## Fecal metabolites of conventionally colonized versus germ-free Swiss Webster mice

Feces from male Swiss Webster mice carrying a normal, conventional gut microbiota were compared with feces from germ-free mice of the same experiment. Germ-free animals lack all microbes, so this comparison shows which fecal small molecules depend on gut bacteria. Metabolites were assigned against a library of authentic standards.

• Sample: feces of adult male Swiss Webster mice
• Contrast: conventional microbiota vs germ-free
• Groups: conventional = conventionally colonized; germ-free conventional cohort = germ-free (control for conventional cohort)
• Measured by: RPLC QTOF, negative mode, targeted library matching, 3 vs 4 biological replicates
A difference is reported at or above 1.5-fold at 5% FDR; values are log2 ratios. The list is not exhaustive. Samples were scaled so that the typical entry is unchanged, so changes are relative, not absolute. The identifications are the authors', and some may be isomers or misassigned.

Of 118 compounds compared, 41 were higher and 31 lower in “conventional” than in “germ-free conventional cohort”.

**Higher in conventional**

| compound | log2 fold change | consistent replicates |
| --- | --- | --- |
| Chenodeoxycholic acid or Deoxycholic acid | +11.1 | 3/3 |
| Cholic acid | +6.8 | 3/3 |
| CAR 12:0 | +6.7 | 3/3 |
| 4-Hydroxyphenylacetic acid or Mandelic acid | +6.1 | 3/3 |
| 3-(3-Hydroxyphenyl)propionic acid | +5.8 | 3/3 |
| Glycochenodeoxycholic acid | +5.4 | 3/3 |
| Nicotinic acid or Picolinic acid | +5.3 | 3/3 |
| Pantothenic acid | +5.1 | 3/3 |
| Adenine | +4.8 | 3/3 |
| N-Acetylmuramic acid | +4.8 | 3/3 |
| Indolepropionic acid | +4.7 | 3/3 |
| O-Phosphoserine | +4.7 | 3/3 |
| Uracil | +4.5 | 3/3 |
| 8-Hydroxyquinoline or Indole-3-carboxaldehyde | +4.4 | 3/3 |
| Thymine | +4.3 | 3/3 |
| 5-Aminopentanoic acid or Betaine | +3.9 | 3/3 |
| Citrulline | +3.8 | 3/3 |
| Pentadecanoic acid | +3.8 | 3/3 |
| N-Acetylglutamic acid | +3.8 | 3/3 |
| 2-Oxoglutaric acid | +3.6 | 3/3 |
| Gulonic acid gamma-lactone | +3.5 | 3/3 |
| N-Amidinoaspartic acid | +3.3 | 3/3 |
| Hydroxyglutaric acid or Citramalic acid | +3.1 | 3/3 |
| 2-Hydroxybutyric acid or 3-Hydroxybutyric acid or 3-Hydroxyisobutyric acid | +3.0 | 3/3 |
| 2,6-Dihydroxybenzoic acid | +2.8 | 3/3 |
| Hydroxyadipic acid or 3-Hydroxy-3-methylglutaric acid | +2.3 | 3/3 |
| Aminoisobutyric acid or 2-Aminobutyric acid or 3-Aminoisobutyric acid or Dimethylglycine | +2.2 | 3/3 |
| Benzyl alcohol | +1.8 | 3/3 |
| Ribose 5-phosphate | +1.7 | 3/3 |
| 6-Hydroxynicotinic acid | +1.7 | 3/3 |
| Lactic acid | +1.6 | 3/3 |
| Ornithine | +1.5 | 3/3 |
| Deoxyuridine | +1.3 | 3/3 |
| Glutamic acid | +1.1 | 3/3 |
| Alanine or Sarcosine | +1.1 | 3/3 |
| Xanthurenic acid | +1.1 | 3/3 |
| Fumaric acid or Maleic acid | +1.0 | 3/3 |
| 3-Phenyllactic acid | +0.8 | 3/3 |
| 4-Ethyloctanoic acid | +0.6 | 3/3 |
| N-Formylmethionine | +0.6 | 3/3 |

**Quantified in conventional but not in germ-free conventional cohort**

| name | replicates detected |
| --- | --- |
| Indole | 3/3 |

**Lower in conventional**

| compound | log2 fold change | consistent replicates |
| --- | --- | --- |
| Tauroursodeoxycholic acid | -8.3 | 3/3 |
| Retinoic acid | -8.2 | 3/3 |
| Taurocholic acid | -7.3 | 2/2 |
| Maltotriose or Raffinose | -7.2 | 3/3 |
| Taurochenodeoxycholic acid | -7.2 | 2/2 |
| Galactaric acid or Saccharic acid | -6.7 | 3/3 |
| Gluconic acid | -6.1 | 3/3 |
| Galactitol or Mannitol | -5.6 | 3/3 |
| Arabitol or Xylitol | -4.8 | 3/3 |
| Allantoin | -4.5 | 3/3 |
| 3-Ureidopropionic acid or Asparagine or Glycyl-glycine | -4.2 | 3/3 |
| Guanosine | -4.1 | 3/3 |
| Isethionic acid | -3.8 | 3/3 |
| Creatinine | -3.6 | 3/3 |
| Pentose | -3.5 | 3/3 |
| Arabinose | -3.5 | 3/3 |
| Aconitic acid | -3.1 | 3/3 |
| Quinic acid | -2.7 | 3/3 |
| Glycerophosphocholine | -2.5 | 3/3 |
| N-Acetylmethionine | -2.3 | 3/3 |
| Citric acid or Isocitric acid | -2.0 | 3/3 |
| Glucuronic acid | -2.0 | 3/3 |
| Malonic acid | -1.9 | 3/3 |
| Tryptophan | -1.7 | 3/3 |
| 3-Sulfinoalanine | -1.6 | 3/3 |
| Glutamine | -1.6 | 3/3 |
| Benzaldehyde | -1.6 | 3/3 |
| Allothreonine or Homoserine | -1.6 | 3/3 |
| Serine | -1.5 | 3/3 |
| Phenylalanine | -1.5 | 3/3 |
| Uridine | -1.4 | 3/3 |

Free bile acids (cholic acid and chenodeoxycholic or deoxycholic acid) rise steeply while their taurine conjugates fall, as expected from bacterial bile salt hydrolases and further bacterial bile acid conversions. Bacterial aromatic products such as indolepropionic acid, indole and hydroxyphenyl acids increase, whereas many dietary sugars, sugar alcohols and sugar acids that microbes would consume are lower with a microbiota.